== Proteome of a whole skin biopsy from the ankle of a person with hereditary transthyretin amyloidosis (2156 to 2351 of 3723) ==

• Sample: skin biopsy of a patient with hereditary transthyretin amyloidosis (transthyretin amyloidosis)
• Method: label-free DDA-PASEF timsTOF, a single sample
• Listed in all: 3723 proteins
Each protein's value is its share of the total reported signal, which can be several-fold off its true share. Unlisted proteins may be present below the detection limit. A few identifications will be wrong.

gene name,name,amount (ppm)
STAT6,Signal transducer and activator of transcription 6,21
NHP2,H/ACA ribonucleoprotein complex subunit 2,21
PMM2,Phosphomannomutase 2,21
SMAD2,Mothers against decapentaplegic homolog 2,21
DRG2,Developmentally-regulated GTP-binding protein 2,21
COPG2,Coatomer subunit gamma-2,21
NME1,Nucleoside diphosphate kinase A,21
H1-2,Histone H1.2,21
PRKCD,Protein kinase C delta type,21
PLBD1,Phospholipase B-like 1,21
SNRPA,U1 small nuclear ribonucleoprotein A,21
GPS1,COP9 signalosome complex subunit 1,21
PPP6C,Serine/threonine-protein phosphatase 6 catalytic subunit,21
CYBB,NADPH oxidase 2,21
PLVAP,Plasmalemma vesicle-associated protein,21
EPS8L1,Epidermal growth factor receptor kinase substrate 8-like protein 1,21
GFPT1,Glutamine--fructose-6-phosphate aminotransferase [isomerizing] 1,21
RPE,Ribulose-phosphate 3-epimerase,21
NRDC,Nardilysin,21
PPM1A,Protein phosphatase 1A,21
AGPAT2,1-acyl-sn-glycerol-3-phosphate acyltransferase beta,21
C8orf33,UPF0488 protein C8orf33,21
BROX,BRO1 domain-containing protein BROX,21
IGFALS,Insulin-like growth factor-binding protein complex acid labile subunit,21
BOLA2,BolA-like protein 2,21
BST1,ADP-ribosyl cyclase/cyclic ADP-ribose hydrolase 2,21
MAGOHB,Protein mago nashi homolog 2,21
TAP2,Antigen peptide transporter 2,21
TPP2,Tripeptidyl-peptidase 2,21
NAGA,Alpha-N-acetylgalactosaminidase,21
TIMM9,Mitochondrial import inner membrane translocase subunit Tim9,21
PFAS,Phosphoribosylformylglycinamidine synthase,20
UQCRH,"Cytochrome b-c1 complex subunit 6, mitochondrial",20
MAMDC2,MAM domain-containing protein 2,20
ACBD3,Golgi resident protein GCP60,20
CMAS,N-acylneuraminate cytidylyltransferase,20
QPCT,Glutaminyl-peptide cyclotransferase,20
PTPN6,Tyrosine-protein phosphatase non-receptor type 6,20
MAVS,Mitochondrial antiviral-signaling protein,20
PMVK,Phosphomevalonate kinase,20
VPS25,Vacuolar protein-sorting-associated protein 25,20
HECTD1,E3 ubiquitin-protein ligase HECTD1,20
GOLGA2,Golgin subfamily A member 2,20
SEC24B,Protein transport protein Sec24B,20
KGD4,Alpha-ketoglutarate dehydrogenase component 4,20
SERPINB13,Serpin B13,20
ESRP1,Epithelial splicing regulatory protein 1,20
ITM2B,Integral membrane protein 2B,20
VPS36,Vacuolar protein-sorting-associated protein 36,20
TBC1D9B,TBC1 domain family member 9B,20
DDI2,Protein DDI1 homolog 2,20
CPPED1,Serine/threonine-protein phosphatase CPPED1,20
ARHGEF10L,Rho guanine nucleotide exchange factor 10-like protein,20
FBLN7,Fibulin-7,20
MCM3,DNA replication licensing factor MCM3,20
TXNRD1,"Thioredoxin reductase 1, cytoplasmic",20
HPR,Haptoglobin-related protein,20
IGLV1-51,Immunoglobulin lambda variable 1-51,20
FCHO2,F-BAR domain only protein 2,20
GSTM5,Glutathione S-transferase Mu 5,20
IGHA2,Immunoglobulin heavy constant alpha 2,20
CARHSP1,Calcium-regulated heat-stable protein 1,20
ADPRS,ADP-ribosylhydrolase ARH3,20
PRPF31,U4/U6 small nuclear ribonucleoprotein Prp31,20
ANO6,Anoctamin-6,20
TFRC,Transferrin receptor protein 1,20
OXR1,Oxidation resistance protein 1,20
M6PR,Cation-dependent mannose-6-phosphate receptor,20
IGKV1-5,Immunoglobulin kappa variable 1-5,20
SETD3,Actin-histidine N-methyltransferase,20
PSMB10,Proteasome subunit beta type-10,20
ARHGEF1,Rho guanine nucleotide exchange factor 1,20
EXOC5,Exocyst complex component 5,20
CDS2,Phosphatidate cytidylyltransferase 2,20
SARG,Specifically androgen-regulated gene protein,20
STT3A,Dolichyl-diphosphooligosaccharide--protein glycosyltransferase subunit STT3A,20
XRN1,5'-3' exoribonuclease 1,20
GIPC1,PDZ domain-containing protein GIPC1,20
FUCA1,Tissue alpha-L-fucosidase,20
DCLK1,Serine/threonine-protein kinase DCLK1,20
CAPRIN1,Caprin-1,20
UACA,Uveal autoantigen with coiled-coil domains and ankyrin repeats,20
NELFCD,Negative elongation factor C/D,20
NRM,Nurim,20
VPS28,Vacuolar protein sorting-associated protein 28 homolog,20
PPP6R2,Serine/threonine-protein phosphatase 6 regulatory subunit 2,19
MAPT,Microtubule-associated protein tau,19
GRWD1,Glutamate-rich WD repeat-containing protein 1,19
SCIN,Scinderin,19
MYBBP1A,Myb-binding protein 1A,19
ITSN1,Intersectin-1,19
TMX3,Protein disulfide-isomerase TMX3,19
ACTR10,Actin-related protein 10,19
UBE2M,NEDD8-conjugating enzyme Ubc12,19
BPGM,Bisphosphoglycerate mutase,19
EXOC7,Exocyst complex component 7,19
GREM1,Gremlin-1,19
PFDN2,Prefoldin subunit 2,19
HDHD2,Haloacid dehalogenase-like hydrolase domain-containing protein 2,19
NDUFB4,NADH dehydrogenase [ubiquinone] 1 beta subcomplex subunit 4,19
NASP,Nuclear autoantigenic sperm protein,19
MAPK13,Mitogen-activated protein kinase 13,19
SRSF10,Serine/arginine-rich splicing factor 10,19
NRP1,Neuropilin-1,19
ATP5MG,"ATP synthase F(0) complex subunit g, mitochondrial",19
NUP214,Nuclear pore complex protein Nup214,19
ATG3,Ubiquitin-like-conjugating enzyme ATG3,19
DNAJC13,DnaJ homolog subfamily C member 13,19
CUL5,Cullin-5,19
GALM,Galactose mutarotase,19
PSMB9,Proteasome subunit beta type-9,19
PPP1R9B,Neurabin-2,19
GRIPAP1,GRIP1-associated protein 1,19
GLA,Alpha-galactosidase A,19
ERMP1,Endoplasmic reticulum metallopeptidase 1,19
CACYBP,Calcyclin-binding protein,19
SNRNP40,U5 small nuclear ribonucleoprotein 40 kDa protein,19
SLC44A1,Choline transporter-like protein 1,19
PALM,Paralemmin-1,19
DIAPH2,Protein diaphanous homolog 2,19
GLYR1,Cytokine-like nuclear factor N-PAC,19
SAR1B,Small COPII coat GTPase SAR1B,19
DNAJB11,DnaJ homolog subfamily B member 11,19
TRA2A,Transformer-2 protein homolog alpha,19
APOL1,Apolipoprotein L1,19
BRCC3,Lys-63-specific deubiquitinase BRCC36,19
LAMA2,Laminin subunit alpha-2,19
LMO7,LIM domain only protein 7,19
CUL2,Cullin-2,19
DNAJA1,DnaJ homolog subfamily A member 1,19
ISLR,Immunoglobulin superfamily containing leucine-rich repeat protein,19
USP39,Ubiquitin carboxyl-terminal hydrolase 39,19
CHCHD2,Coiled-coil-helix-coiled-coil-helix domain-containing protein 2,19
NFIB,Nuclear factor 1 B-type,19
HMGN2,Non-histone chromosomal protein HMG-17,19
NFIC,Nuclear factor 1 C-type,19
CLDN1,Claudin-1,19
MRE11,Double-strand break repair protein MRE11,19
IGKV1D-13,Immunoglobulin kappa variable 1D-13,18
HSD17B8,(3R)-3-hydroxyacyl-CoA dehydrogenase,18
PEX3,Peroxisomal biogenesis factor 3,18
NUP133,Nuclear pore complex protein Nup133,18
VASN,Vasorin,18
MATN4,Matrilin-4,18
TMED2,Transmembrane emp24 domain-containing protein 2,18
SNAP23,Synaptosomal-associated protein 23,18
CSNK2A2,Casein kinase II subunit alpha',18
FKBP10,Peptidyl-prolyl cis-trans isomerase FKBP10,18
SLPI,Antileukoproteinase,18
NDUFB8,"NADH dehydrogenase [ubiquinone] 1 beta subcomplex subunit 8, mitochondrial",18
ABR,Active breakpoint cluster region-related protein,18
SRPRB,Signal recognition particle receptor subunit beta,18
PDLIM3,PDZ and LIM domain protein 3,18
CPB2,Carboxypeptidase B2,18
PTPRS,Receptor-type tyrosine-protein phosphatase S,18
XPC,DNA repair protein complementing XP-C cells,18
MT1X,Metallothionein-1X,18
FAM98A,Protein FAM98A,18
NCSTN,Nicastrin,18
MAP1S,Microtubule-associated protein 1S,18
AGTRAP,Type-1 angiotensin II receptor-associated protein,18
ALCAM,CD166 antigen,18
UBE2V1,Ubiquitin-conjugating enzyme E2 variant 1,18
DNAJB6,DnaJ homolog subfamily B member 6,18
CFHR1,Complement factor H-related protein 1,18
ALDH1L1,Cytosolic 10-formyltetrahydrofolate dehydrogenase,18
NIPSNAP2,Protein NipSnap homolog 2,18
LZTFL1,Leucine zipper transcription factor-like protein 1,18
GOLGA4,Golgin subfamily A member 4,18
MCCC1,"Methylcrotonoyl-CoA carboxylase subunit alpha, mitochondrial",18
PFDN4,Prefoldin subunit 4,18
HCLS1,Hematopoietic lineage cell-specific protein,18
IMPA1,Inositol monophosphatase 1,18
EXOC2,Exocyst complex component 2,18
NUDCD1,NudC domain-containing protein 1,18
NRBP1,Nuclear receptor-binding protein,18
GMPPB,Mannose-1-phosphate guanylyltransferase catalytic subunit beta,18
UBE3A,Ubiquitin-protein ligase E3A,18
UFSP2,Ufm1-specific protease 2,18
FBXO2,F-box only protein 2,18
MBOAT7,Membrane-bound acylglycerophosphatidylinositol O-acyltransferase MBOAT7,18
IL18,Interleukin-18,18
ZFYVE21,Zinc finger FYVE domain-containing protein 21,18
KYAT3,Kynurenine--oxoglutarate transaminase 3,18
ERO1A,ERO1-like protein alpha,18
SUPT5H,Transcription elongation factor SPT5,17
VPS37C,Vacuolar protein sorting-associated protein 37C,17
RPS10,Small ribosomal subunit protein eS10,17
SRSF4,Serine/arginine-rich splicing factor 4,17
KDSR,3-ketodihydrosphingosine reductase,17
IDI1,Isopentenyl-diphosphate Delta-isomerase 1,17
ALDH5A1,"Succinate-semialdehyde dehydrogenase, mitochondrial",17
SUMF2,Inactive C-alpha-formylglycine-generating enzyme 2,17
CBX5,Chromobox protein homolog 5,17
FABP3,"Fatty acid-binding protein, heart",17
GUK1,Guanylate kinase,17